ROHU_022146 (Junction plakoglobin) in Labeo rohita [A0A498L5X3]

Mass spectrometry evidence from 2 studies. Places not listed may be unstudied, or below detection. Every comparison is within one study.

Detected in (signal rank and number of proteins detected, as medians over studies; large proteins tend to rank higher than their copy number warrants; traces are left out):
intestine  #100 of 2000 (1 study)
kidney (Labeo rohita with Edwardsiella tarda)  #85 of 660 (1 study)
kidney  #150 of 820 (1 study)